== Mpo (Myeloperoxidase), Rattus norvegicus [A0A0G2K1A2] ==

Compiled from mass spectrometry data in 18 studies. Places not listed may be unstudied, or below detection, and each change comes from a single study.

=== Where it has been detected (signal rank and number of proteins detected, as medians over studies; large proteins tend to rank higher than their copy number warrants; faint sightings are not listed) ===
* skin	no. 99 of 780 (1 study)
* biotube graft	no. 180 of 1600 (1 study)
* saliva	no. 180 of 360 (1 study)
* lung	no. 890 of 7600 (2 studies, 750 to 1000)
* blood	no. 490 of 1400 (1 study)
* cochlea	no. 690 of 2000 (1 study)
* thymus	no. 1300 of 3800 (1 study)
* spinal cord	no. 2000 of 7100 (1 study)
* kidney	no. 3200 of 5100 (1 study)
* glomerulus	no. 3900 of 6200 (1 study)
* primitive heart tube	no. 4200 of 7100 (1 study)
* frontal cortex	no. 3800 of 5800 (2 studies, 2900 to 4600)

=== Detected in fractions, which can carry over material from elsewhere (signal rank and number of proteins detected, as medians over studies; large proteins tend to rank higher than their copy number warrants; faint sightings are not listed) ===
* right ventricle, mitochondria	no. 400 of 2500 (1 study)

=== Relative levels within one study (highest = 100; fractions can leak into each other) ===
* lung 100, kidney 19

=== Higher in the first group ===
* LPS-induced septic shock vs saline control — left ventricle of heart of adult male Wistar rats — quantified only in septic shock (n=6)
* 4 h after 13.5 min ischemia-reperfusion vs early time point, without preconditioning — left ventricular myocardium of adult male Sprague-Dawley rats — 13× (n=8)
* 3 h after oleic acid vs before treatment — lung tissue of rats — 8.7× (n=3)
* 6 h after oleic acid vs before treatment — lung tissue of rats — 7.9× (n=3)
* 24 h after oleic acid vs before treatment — lung tissue of rats — 1.9× (n=3)

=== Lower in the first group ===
* 15 days vs day of myocardial infarction, untreated — heart tissue of rats — quantified only in MI day 0 (n=3)

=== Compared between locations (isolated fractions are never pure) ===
* defect callus with scaffold vs contralateral bone, non-diabetic rats, 21 days — femoral bone tissue of rats — 2.4× lower (n=4)
* defect callus with scaffold vs contralateral bone, diabetic rats, 21 days — femoral bone tissue of rats — 2.4× lower (n=4)
* lung vs kidney — Rattus norvegicus — 4× higher (n=4)